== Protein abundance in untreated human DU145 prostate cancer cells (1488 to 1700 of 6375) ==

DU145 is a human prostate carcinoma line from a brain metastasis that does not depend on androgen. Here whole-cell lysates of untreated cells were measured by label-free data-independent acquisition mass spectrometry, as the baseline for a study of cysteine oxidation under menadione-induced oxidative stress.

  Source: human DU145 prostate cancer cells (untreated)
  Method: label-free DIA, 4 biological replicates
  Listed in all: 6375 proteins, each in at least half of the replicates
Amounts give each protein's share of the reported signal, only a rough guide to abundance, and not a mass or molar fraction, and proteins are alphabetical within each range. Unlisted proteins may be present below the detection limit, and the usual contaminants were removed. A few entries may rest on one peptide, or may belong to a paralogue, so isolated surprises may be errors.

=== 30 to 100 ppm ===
ACO2; ACOT1; ADAM9; ADD2; ADRM1; AGK; ANLN; AP2A1; ARMC8; ARPC1B; ATAD3A; ATP5PB; ATP6V1B2; ATP6V1E1; BICD2; BPNT1; CAB39; CAP2; CAVIN3; CCDC51; CD99; CDC20; CDKN2A; CEP131; CHCHD2P9/CHCHD2; CHMP3; CISD1; CLPB.
CNP; COLGALT1; COPG2; COPS2; COQ6; CTSC; CYB5A; DARS2; DDAH1; DDX18; DDX47; DDX56; DHCR24; DHX29; DIAPH1; DNAAF5; DNAJA2; DPY30; DSP; EEF1E1; EIF1AY/EIF1AX; ELAC2; EMC8; EPS8L2; ERG28; EXOSC2; EXOSC9; F11R.
FAM177A1; FKBP11; FKBP8; FLOT2; FMNL1; GALK1; GATD3; GBA1; GBF1; GFUS; GGCT; GMFB; GOLGA5; GPD2; GRIPAP1; HDAC1; HEATR3; HERC4; HMGB2; HMGN2; HTRA2; HTT; ISG15; ITPK1; KYNU; L2HGDH; LAMB3; LETM1.
LPCAT1; LRRC20; LRRFIP1; LSM12; LSM8; MAL2; MAPK3; MAVS; MCU; METTL1; MOB4; MPZL1; MRPS16; MRPS23; MRPS5; MRPS7; MRRF; MTHFD2; MVD; MYO6; NAA25; NAGK; NAPG; NCBP1; NCKIPSD; NDUFB4; NDUFV1; NEDD4L.
NENF; NHP2; NIPSNAP2; NOL11; NOL7; NOP14; NPLOC4; NUDT2; NUDT3; OGDH; OPA1; P4HA1; PABPN1; PAPOLA; PCK2; PDHB; PES1; PGRMC2; PIN1; PITPNB; PLAA; PLCB3; PLOD3; PML; PMPCB; POLR2D; PPIL1; PRDX4.
PROSER2; PRPF3; PRPF38B; PRPF6; PTPN11; PURB; PWP2; RAB3IP; RAB5A; RANBP3; RAVER1; RBM12; RCN2; RHPN2; RP9; RPL37; RPRD1A; RPS6KA1; RRBP1; RRP1B; RRP36; SAE1; SAP30BP; SCEL; SCO1; SCP2; SEC24C; SEC61B.
SH3KBP1; SHCBP1; SLC25A24; SMAD2; SMARCC2; SMC2; SMC4; SNW1; SOAT1; SPCS2; SRSF5; STK24; STX5; SURF6; SYNJ2BP; TACC1; TAF15; TBCC; TCERG1; TGFBI; TIMM44; TM9SF2; TMEM97; TOMM22; TOMM34; TOR1AIP2; TSFM; TSG101.
TSR1; TST; UBE2Q1; UBLCP1; UBQLN4; UCHL5; UCK2; USP10; UTP4; UTRN; VAPB; WBP2; XPO5; XRN2; YIPF3; YTHDC2; ZFR.